Title: AP-2 complex subunit sigma (AP17), Arabidopsis thaliana

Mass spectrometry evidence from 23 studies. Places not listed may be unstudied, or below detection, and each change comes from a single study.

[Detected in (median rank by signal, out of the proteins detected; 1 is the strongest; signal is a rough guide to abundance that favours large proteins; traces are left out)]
root  #1400 of 7100 (4 studies, 690 to 2400)
shoot  #2000 of 5300 (2 studies, 960 to 3000)
cultured cells  #2000 of 4700 (2 studies, 1500 to 2600)
seed  #3100 of 7800 (1 study)
seedling  #2700 of 4600 (6 studies, 2100 to 3200)
leaf  #2700 of 4300 (1 study)
whole plant  #3100 of 5600 (4 studies, 2300 to 6600)

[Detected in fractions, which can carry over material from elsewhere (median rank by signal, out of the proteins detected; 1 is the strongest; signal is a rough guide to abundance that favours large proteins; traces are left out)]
cultured cells, clathrin-coated vesicles  #500 of 3400 (1 study)
seed, monosomes  #1700 of 5900 (1 study)

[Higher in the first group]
seeds of Arabidopsis thaliana accession Col-0; imbibed (48 h) vs freshly harvested seeds, polysomal fraction: 2.8-fold (n=3)
8-day-old dark-grown seedlings of Arabidopsis thaliana; lon1-1 mutant vs wild type Col-0: 1.6-fold (n=3)

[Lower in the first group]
Arabidopsis thaliana Col-0 plants; nitrogen starvation vs control with nitrogen: 1.8-fold (n=4)
Arabidopsis thaliana plants; nitrogen starvation vs control with nitrogen, in atg5 knockout: 2-fold (n=4)
Arabidopsis thaliana plants; nitrogen starvation vs control with nitrogen, in atg7 knockout: 1.8-fold (n=4)
Arabidopsis thaliana plants; nitrogen starvation vs control with nitrogen, in atg8 nine-gene mutant: 2-fold (n=4)

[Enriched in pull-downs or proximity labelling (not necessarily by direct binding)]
anti-GFP pull-downs from 5-day-old Arabidopsis thaliana seedlings; TML-GFP pull-down vs Col-0 control pull-down: 6.3-fold (n=3)
anti-GFP pull-downs from 5-day-old Arabidopsis thaliana seedlings; TML-AP-2μ-linker-GFP pull-down vs Col-0 control pull-down: 3.1-fold (n=3)
streptavidin pull-downs from 7-day-old Arabidopsis thaliana seedlings expressing TurboID-Venus-ROP6 vs streptavidin pull-downs from 7-day-old Arabidopsis thaliana seedlings expressing TurboID-YFP; TurboID-ROP6 pull-down vs TurboID-YFP alone, both mock-treated: quantified only in ROP6 mock (n=3)

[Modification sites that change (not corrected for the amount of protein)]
K30 ubiquitination (K-ε-GG) (Q84WL9): 10-day-old Arabidopsis thaliana seedlings; dexamethasone (10 µM, 6 h, VND7 induction) vs mock, in VND7-VP16-GR line: 2.4-fold higher (n=4)